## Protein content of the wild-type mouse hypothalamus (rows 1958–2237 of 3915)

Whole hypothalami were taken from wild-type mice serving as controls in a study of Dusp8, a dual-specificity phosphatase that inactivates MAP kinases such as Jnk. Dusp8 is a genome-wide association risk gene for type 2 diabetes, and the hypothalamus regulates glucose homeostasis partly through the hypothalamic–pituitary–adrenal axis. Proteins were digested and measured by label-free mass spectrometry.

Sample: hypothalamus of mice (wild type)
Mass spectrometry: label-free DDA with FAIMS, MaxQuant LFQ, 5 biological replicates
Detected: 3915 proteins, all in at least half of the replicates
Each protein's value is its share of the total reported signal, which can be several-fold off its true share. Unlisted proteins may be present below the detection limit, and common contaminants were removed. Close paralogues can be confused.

Adpgk ADP-dependent glucokinase | 28 ppm
Gnpda1 Glucosamine-6-phosphate deaminase 1 | 28 ppm
Safb Scaffold attachment factor B1 | 28 ppm
Nmt1 Glycylpeptide N-tetradecanoyltransferase 1 | 28 ppm
Eif3j1/Eif3j2 Eukaryotic translation initiation factor 3 subunit J-A | 28 ppm
Lnpep Leucyl-cystinyl aminopeptidase | 28 ppm
Pak2 Serine/threonine-protein kinase PAK 2 | 28 ppm
Rcn1 Reticulocalbin-1 | 28 ppm
Kctd12 BTB/POZ domain-containing protein KCTD12 | 28 ppm
Rabep1 Rab GTPase-binding effector protein 1 | 28 ppm
Sos1 Son of sevenless homolog 1 | 28 ppm
Prodh Proline dehydrogenase 1, mitochondrial | 28 ppm
Cntnap4 Contactin-associated protein-like 4 | 28 ppm
Pnck Calcium/calmodulin-dependent protein kinase type 1B | 28 ppm
Anks1b Ankyrin repeat and sterile alpha motif domain-containing protein 1B | 28 ppm
Pgrmc2 Membrane-associated progesterone receptor component 2 | 28 ppm
Scarb2 Lysosome membrane protein 2 | 28 ppm
Anln Anillin | 28 ppm
Dnajb6 DnaJ homolog subfamily B member 6 | 28 ppm
Rwdd2a RWD domain-containing protein 2A | 28 ppm
Oxsr1 Serine/threonine-protein kinase OSR1 | 28 ppm
Eci2 Enoyl-CoA delta isomerase 2 | 28 ppm
Bri3bp BRI3-binding protein | 28 ppm
Usp15 Ubiquitin carboxyl-terminal hydrolase 15 | 28 ppm
Pcdh10 OL-protocadherin isoform | 28 ppm
Mpp3 MAGUK p55 subfamily member 3 | 28 ppm
Psmd8 26S proteasome non-ATPase regulatory subunit 8 | 28 ppm
Abhd10 Palmitoyl-protein thioesterase ABHD10, mitochondrial | 28 ppm
Bles03 UPF0696 protein C11orf68 homolog | 28 ppm
Abcb7 Iron-sulfur clusters transporter ABCB7, mitochondrial | 27 ppm
U2af2 Splicing factor U2AF 65 kDa subunit | 27 ppm
Clmn Calmin | 27 ppm
Bckdha 2-oxoisovalerate dehydrogenase subunit alpha, mitochondrial | 27 ppm
Snrpc U1 small nuclear ribonucleoprotein C | 27 ppm
Dock9 Dedicator of cytokinesis protein 9 | 27 ppm
Clybl Citramalyl-CoA lyase, mitochondrial | 27 ppm
Map2k2 Dual specificity mitogen-activated protein kinase kinase 2 | 27 ppm
Mblac2 Acyl-coenzyme A thioesterase MBLAC2 | 27 ppm
Cpsf6 Cleavage and polyadenylation specificity factor subunit 6 | 27 ppm
Paip1 Polyadenylate-binding protein-interacting protein 1 | 27 ppm
Rpl19 Large ribosomal subunit protein eL19 | 27 ppm
Fam177a1 Protein FAM177A1 | 27 ppm
Plch2 1-phosphatidylinositol 4,5-bisphosphate phosphodiesterase eta-2 | 27 ppm
Htra2 Serine protease HTRA2, mitochondrial | 27 ppm
Exoc5 Exocyst complex component 5 | 27 ppm
Stk32c Serine/threonine-protein kinase 32C | 27 ppm
Timm29 Mitochondrial import inner membrane translocase subunit Tim29 | 27 ppm
Hdac11 Histone deacetylase 11 | 27 ppm
Fry Protein furry homolog | 27 ppm
Slk STE20-like serine/threonine-protein kinase | 27 ppm
Asap2 Arf-GAP with SH3 domain, ANK repeat and PH domain-containing protein 2 | 27 ppm
Fgf1 Fibroblast growth factor 1 | 27 ppm
Gfra2 GDNF family receptor alpha-2 | 27 ppm
Hsd17b8 (3R)-3-hydroxyacyl-CoA dehydrogenase | 27 ppm
Maged1 Melanoma-associated antigen D1 | 27 ppm
Hnrnpdl Heterogeneous nuclear ribonucleoprotein D-like | 27 ppm
Cmbl Carboxymethylenebutenolidase homolog | 27 ppm
Pde4b Phosphodiesterase | 27 ppm
Sh3gl1 Endophilin-A2 | 27 ppm
Dclk2 Serine/threonine-protein kinase DCLK2 | 27 ppm
Cyp2d22 Cytochrome P450 | 27 ppm
Grin2b Glutamate receptor ionotropic, NMDA 2B | 27 ppm
Syt5 Synaptotagmin-5 | 27 ppm
Eftud2 116 kDa U5 small nuclear ribonucleoprotein component | 27 ppm
Sord Sorbitol dehydrogenase | 27 ppm
Preb Guanine nucleotide-exchange factor SEC12 | 27 ppm
Col4a1 Collagen alpha-1(IV) chain | 27 ppm
Ptges2 Prostaglandin E synthase 2 | 27 ppm
Exoc8 Exocyst complex component 8 | 27 ppm
Vps13a Intermembrane lipid transfer protein VPS13A | 27 ppm
Sorcs2 VPS10 domain-containing receptor SorCS2 | 27 ppm
Rimoc1 RAB7A-interacting MON1-CCZ1 complex subunit 1 | 27 ppm
Ttc7b Tetratricopeptide repeat protein 7B | 27 ppm
Cnpy3 Protein canopy homolog 3 | 27 ppm
Bcas3 BCAS3 microtubule associated cell migration factor | 27 ppm
Nif3l1 NIF3-like protein 1 | 27 ppm
Tsc1 Hamartin | 27 ppm
Ubfd1 Ubiquitin domain-containing protein UBFD1 | 27 ppm
Gstt3 Glutathione S-transferase theta-3 | 27 ppm
Eipr1 EARP and GARP complex-interacting protein 1 | 27 ppm
FAM120A Constitutive coactivator of PPAR-gamma-like protein 1 | 27 ppm
Clic6 Chloride intracellular channel protein 6 | 26 ppm
Cnpy2 Protein canopy homolog 2 | 26 ppm
Snx6 Sorting nexin-6 | 26 ppm
Pcyox1 Prenylcysteine oxidase 1 | 26 ppm
Eif2s3x/Eif2s3y Eukaryotic translation initiation factor 2 subunit 3, X-linked | 26 ppm
Stxbp6 Syntaxin-binding protein 6 | 26 ppm
Mcu Calcium uniporter protein, mitochondrial | 26 ppm
Adarb1 Double-stranded RNA-specific editase 1 | 26 ppm
Grm7 Metabotropic glutamate receptor 7 | 26 ppm
Fam136a Protein FAM136A | 26 ppm
Aip AH receptor-interacting protein | 26 ppm
Slc9a7 Sodium/hydrogen exchanger 7 | 26 ppm
Snrpa U1 small nuclear ribonucleoprotein A | 26 ppm
Aamdc Mth938 domain-containing protein | 26 ppm
Cacna2d3 Voltage-dependent calcium channel subunit alpha-2/delta-3 | 26 ppm
Cmas N-acylneuraminate cytidylyltransferase | 26 ppm
Fermt2 Fermitin family homolog 2 | 26 ppm
Heph Hephaestin | 26 ppm
Kcna2 Potassium voltage-gated channel subfamily A member 2 | 26 ppm
Plpp3 Phospholipid phosphatase 3 | 26 ppm
Naca Nascent polypeptide-associated complex subunit alpha | 26 ppm
Eif2s2 Eukaryotic translation initiation factor 2 subunit 2 | 26 ppm
Sdr39u1 Epimerase family protein SDR39U1 | 26 ppm
Gabarapl2 Gamma-aminobutyric acid receptor-associated protein-like 2 | 26 ppm
Clptm1 Putative lipid scramblase CLPTM1 | 26 ppm
Dlgap4 Disks large-associated protein 4 | 26 ppm
Wasf3 Actin-binding protein WASF3 | 26 ppm
Nid2 Nidogen-2 | 25 ppm
Grn Progranulin | 25 ppm
Acp1 Low molecular weight phosphotyrosine protein phosphatase | 25 ppm
Nap1l5 Nucleosome assembly protein 1-like 5 | 25 ppm
Nectin1 Nectin-1 | 25 ppm
Slc4a3 Anion exchange protein 3 | 25 ppm
Acy1 Aminoacylase-1 | 25 ppm
G3bp1 Ras GTPase-activating protein-binding protein 1 | 25 ppm
Tp53bp1 TP53-binding protein 1 | 25 ppm
Rab4b Ras-related protein Rab-4B | 25 ppm
Fdxr NADPH:adrenodoxin oxidoreductase, mitochondrial | 25 ppm
Emc8 ER membrane protein complex subunit 8 | 25 ppm
Rbp1 Retinol-binding protein 1 | 25 ppm
Uqcc1 Ubiquinol-cytochrome c reductase complex assembly factor 1 | 25 ppm
Atxn2l Ataxin-2-like protein | 25 ppm
Creld1 Protein disulfide isomerase Creld1 | 25 ppm
Rab39b Ras-related protein Rab-39B | 25 ppm
Dctn6 Dynactin subunit 6 | 25 ppm
Daam1 Disheveled-associated activator of morphogenesis 1 | 25 ppm
Ago2 Protein argonaute-2 | 25 ppm
Vwa5b1 von Willebrand factor A domain-containing protein 5B1 | 25 ppm
Tmx1 Thioredoxin-related transmembrane protein 1 | 25 ppm
Ilf2 Interleukin enhancer-binding factor 2 | 25 ppm
Gmpr GMP reductase 1 | 25 ppm
Arsb Arylsulfatase B | 25 ppm
Mettl26 Methyltransferase-like 26 | 25 ppm
Nln Neurolysin, mitochondrial | 25 ppm
Mical3 [F-actin]-monooxygenase MICAL3 | 25 ppm
Ahsg Alpha-2-HS-glycoprotein | 25 ppm
Kbtbd11 Kelch repeat and BTB domain-containing protein 11 | 25 ppm
Camsap1 Calmodulin-regulated spectrin-associated protein 1 | 25 ppm
Amt Aminomethyltransferase, mitochondrial | 25 ppm
Rap1gap2 Rap1 GTPase-activating protein 2 | 25 ppm
Arhgap5 Rho GTPase-activating protein 5 | 25 ppm
Slc25a20 Mitochondrial carnitine/acylcarnitine carrier protein | 25 ppm
Dglucy D-glutamate cyclase, mitochondrial | 25 ppm
Mars2 Methionine--tRNA ligase, mitochondrial | 24 ppm
Cisd2 CDGSH iron-sulfur domain-containing protein 2 | 24 ppm
Kpna4 Importin subunit alpha-3 | 24 ppm
Mbnl1/Mbnl3 Muscleblind-like protein 1 | 24 ppm
Pcsk2 Neuroendocrine convertase 2 | 24 ppm
Cdc37 Hsp90 co-chaperone Cdc37 | 24 ppm
Acsl3 Fatty acid CoA ligase Acsl3 | 24 ppm
Ssb Lupus La protein homolog | 24 ppm
Copg2 Coatomer subunit gamma-2 | 24 ppm
Acbd6 Acyl-CoA-binding domain-containing protein 6 | 24 ppm
Eif3g Eukaryotic translation initiation factor 3 subunit G | 24 ppm
Ntrk2 BDNF/NT-3 growth factors receptor | 24 ppm
Fn3krp Ketosamine-3-kinase | 24 ppm
Exoc2 Exocyst complex component 2 | 24 ppm
Fyn Tyrosine-protein kinase Fyn | 24 ppm
Hmgcl Hydroxymethylglutaryl-CoA lyase, mitochondrial | 24 ppm
Syt3 Synaptotagmin-3 | 24 ppm
Adam10 Disintegrin and metalloproteinase domain-containing protein 10 | 24 ppm
Rims1 Regulating synaptic membrane exocytosis protein 1 | 24 ppm
Acad8 Isobutyryl-CoA dehydrogenase, mitochondrial | 24 ppm
Ube2i SUMO-conjugating enzyme UBC9 | 24 ppm
Rab3b Ras-related protein Rab-3B | 24 ppm
Acss2 Acetyl-coenzyme A synthetase, cytoplasmic | 24 ppm
Ppp2r5c Serine/threonine-protein phosphatase 2A 56 kDa regulatory subunit gamma isoform | 24 ppm
Xpnpep1 Xaa-Pro aminopeptidase 1 | 24 ppm
Rpl30 Large ribosomal subunit protein eL30 | 24 ppm
Cryzl2 Quinone oxidoreductase-like protein 2 | 24 ppm
Smyd5 Protein-lysine N-trimethyltransferase SMYD5 | 24 ppm
Anxa3 Annexin A3 | 24 ppm
Nudcd3 NudC domain-containing protein 3 | 24 ppm
Mtrex Exosome RNA helicase MTR4 | 24 ppm
Mcts1 Malignant T-cell-amplified sequence 1 | 24 ppm
L2hgdh L-2-hydroxyglutarate dehydrogenase, mitochondrial | 24 ppm
Eif5b Eukaryotic translation initiation factor 5B | 24 ppm
Arhgef2 Rho guanine nucleotide exchange factor 2 | 24 ppm
Ppp6r3 Serine/threonine-protein phosphatase 6 regulatory subunit 3 | 24 ppm
Gabrb3 Gamma-aminobutyric acid receptor subunit beta-3 | 24 ppm
Oplah 5-oxoprolinase | 24 ppm
Ptk2 Focal adhesion kinase 1 | 24 ppm
Pdk3 [Pyruvate dehydrogenase (acetyl-transferring)] kinase isozyme 3, mitochondrial | 24 ppm
Irgq Immunity-related GTPase family Q protein | 23 ppm
Tmem43 Transmembrane protein 43 | 23 ppm
Cfap418 Cilia- and flagella-associated protein 418 | 23 ppm
Mark2 Serine/threonine-protein kinase MARK2 | 23 ppm
Tsc22d1 TSC22 domain family protein 1 | 23 ppm
Mtnd5 NADH-ubiquinone oxidoreductase chain 5 | 23 ppm
Hid1 Protein HID1 | 23 ppm
Sh3glb1 Endophilin-B1 | 23 ppm
Celf4 CUGBP Elav-like family member 4 | 23 ppm
Gatd1 Glutamine amidotransferase-like class 1 domain-containing protein 1 | 23 ppm
Pcdh9 Protocadherin 9 | 23 ppm
Slc9a1 Sodium/hydrogen exchanger 1 | 23 ppm
Mtx3 Metaxin | 23 ppm
Kpna3 Importin subunit alpha-4 | 23 ppm
Wdfy3 WD repeat and FYVE domain-containing protein 3 | 23 ppm
Sarnp SAP domain-containing ribonucleoprotein | 23 ppm
Coq6 Ubiquinone biosynthesis monooxygenase COQ6, mitochondrial | 23 ppm
Arfgef1 Brefeldin A-inhibited guanine nucleotide-exchange protein 1 | 23 ppm
Kyat3 Kynurenine--oxoglutarate transaminase 3 | 23 ppm
Acadm Medium-chain specific acyl-CoA dehydrogenase, mitochondrial | 23 ppm
Praf2 PRA1 family protein 2 | 23 ppm
Tfrc Transferrin receptor protein 1 | 23 ppm
Eif4a1 Eukaryotic initiation factor 4A-I | 23 ppm
Strn4 Striatin-4 | 23 ppm
Map7d1 MAP7 domain-containing protein 1 | 23 ppm
Dab2ip Disabled homolog 2-interacting protein | 23 ppm
Pdlim5 PDZ and LIM domain protein 5 | 23 ppm
Ces1c Carboxylesterase 1C | 23 ppm
Tinagl1 Tubulointerstitial nephritis antigen-like | 23 ppm
Acads Short-chain specific acyl-CoA dehydrogenase, mitochondrial | 23 ppm
Agpat4 1-acyl-sn-glycerol-3-phosphate acyltransferase delta | 23 ppm
Ptgr3 Prostaglandin reductase-3 | 23 ppm
Cp Ceruloplasmin | 23 ppm
Cyp46a1 Cholesterol 24-hydroxylase | 23 ppm
Trappc12 Trafficking protein particle complex subunit 12 | 22 ppm
Zfr Zinc finger RNA-binding protein | 22 ppm
Stx6 Syntaxin-6 | 22 ppm
Syt7 Synaptotagmin-7 | 22 ppm
Gmds GDP-mannose 4,6 dehydratase | 22 ppm
Dzank1 Double zinc ribbon and ankyrin repeat-containing protein 1 | 22 ppm
Nudt2 Bis(5'-nucleosyl)-tetraphosphatase [asymmetrical] | 22 ppm
Atp13a1 Endoplasmic reticulum transmembrane helix translocase | 22 ppm
Sema4d Semaphorin-4D | 22 ppm
Dnajc8 DnaJ homolog subfamily C member 8 | 22 ppm
Ewsr1 RNA-binding protein EWS | 22 ppm
Slc22a23 Solute carrier family 22 member 23 | 22 ppm
Sec24c SEC24 homolog C, COPII coat complex component | 22 ppm
Akap7 A-kinase anchor protein 7 isoform alpha | 22 ppm
Pi4k2a Phosphatidylinositol 4-kinase type 2-alpha | 22 ppm
Dip2b Disco-interacting protein 2 homolog B | 22 ppm
Camsap2 Calmodulin-regulated spectrin-associated protein 2 | 22 ppm
Clvs1 Clavesin-1 | 22 ppm
Tial1 Nucleolysin TIAR | 22 ppm
Pcsk1 Neuroendocrine convertase 1 | 22 ppm
Brsk2 Serine/threonine-protein kinase BRSK2 | 22 ppm
Slc27a4 Long-chain fatty acid transport protein 4 | 22 ppm
Scn1b Sodium channel regulatory subunit beta-1 | 22 ppm
Arhgap26 Rho GTPase-activating protein 26 | 22 ppm
Btbd8 BTB/POZ domain-containing protein 8 | 22 ppm
Dnaja4 DnaJ homolog subfamily A member 4 | 22 ppm
Nenf Neudesin | 22 ppm
Hectd1 E3 ubiquitin-protein ligase HECTD1 | 22 ppm
Hpca Neuron-specific calcium-binding protein hippocalcin | 22 ppm
Sema4a Semaphorin-4A | 22 ppm
Acbd3 Golgi resident protein GCP60 | 21 ppm
Kifbp KIF-binding protein | 21 ppm
Galk1 Galactokinase | 21 ppm
Pdap1 28 kDa heat- and acid-stable phosphoprotein | 21 ppm
Srr Serine racemase | 21 ppm
Sec61a1 Protein transport protein Sec61 subunit alpha isoform 1 | 21 ppm
Ralbp1 RalA-binding protein 1 | 21 ppm
Pycr2 Pyrroline-5-carboxylate reductase 2 | 21 ppm
Dhdh Trans-1,2-dihydrobenzene-1,2-diol dehydrogenase | 21 ppm
Aldh3a2 Aldehyde dehydrogenase family 3 member A2 | 21 ppm
Metap1 Methionine aminopeptidase 1 | 21 ppm
Lyplal1 Lysophospholipase-like protein 1 | 21 ppm
Kng1 Kininogen-1 | 21 ppm
Echdc1 Ethylmalonyl-CoA decarboxylase | 21 ppm
Nup93 Nuclear pore complex protein Nup93 | 21 ppm
Akr1e2 1,5-anhydro-D-fructose reductase | 21 ppm
Rptor Regulatory-associated protein of mTOR | 21 ppm
U2af1 Splicing factor U2AF 35 kDa subunit | 21 ppm
Pdp1 [Pyruvate dehydrogenase [acetyl-transferring]]-phosphatase 1, mitochondrial | 21 ppm
Dmd Dystrophin | 21 ppm
Wdr13 WD repeat-containing protein 13 | 21 ppm
Ncln BOS complex subunit NCLN | 21 ppm
Rasa3 Ras GTPase-activating protein 3 | 21 ppm
Iqsec2 IQ motif and SEC7 domain-containing protein 2 | 21 ppm
Gc Vitamin D-binding protein | 21 ppm
Stoml2 Stomatin-like protein 2, mitochondrial | 21 ppm
Ccdc22 Coiled-coil domain-containing protein 22 | 21 ppm
Eps8 Epidermal growth factor receptor kinase substrate 8 | 21 ppm
Pde6d Retinal rod rhodopsin-sensitive cGMP 3',5'-cyclic phosphodiesterase subunit delta | 21 ppm
Dock3 Dedicator of cytokinesis protein 3 | 21 ppm
Gsk3a Glycogen synthase kinase-3 alpha | 21 ppm
Rabl6 Rab-like protein 6 | 21 ppm